== Drosophila melanogaster MCU, Calcium uniporter protein, mitochondrial ==

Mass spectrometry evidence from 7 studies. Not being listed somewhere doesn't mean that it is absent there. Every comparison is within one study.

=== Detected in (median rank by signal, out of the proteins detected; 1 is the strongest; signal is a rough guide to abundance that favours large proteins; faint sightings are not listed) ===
- female reproductive tract  no. 810 of 1700 (1 study)
- prepupa  no. 2300 of 6900 (1 study)
- head  no. 1900 of 4600 (4 studies, 650 to 2700)
- larva  no. 2300 of 5100 (2 studies, 2200 to 2400)

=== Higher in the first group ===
- POLγ exonuclease-deficient mtDNA mutator vs tamas wild-type control, in fat body of third instar Drosophila melanogaster larvae: 3.7x (n=4)